Chromobox 5 (CBX5) in Equus caballus [F6UM66]

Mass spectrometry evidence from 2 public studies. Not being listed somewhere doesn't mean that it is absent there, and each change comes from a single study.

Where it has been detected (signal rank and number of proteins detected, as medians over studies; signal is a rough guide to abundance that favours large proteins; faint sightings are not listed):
- superficial digital flexor tendon; rank 2100 of 4600 (1 study)
- myofibroblasts; rank 1800 of 3200 (1 study)
- common digital extensor tendon; rank 2000 of 3800 (1 study)
- deep digital flexor tendon; rank 2400 of 3900 (1 study)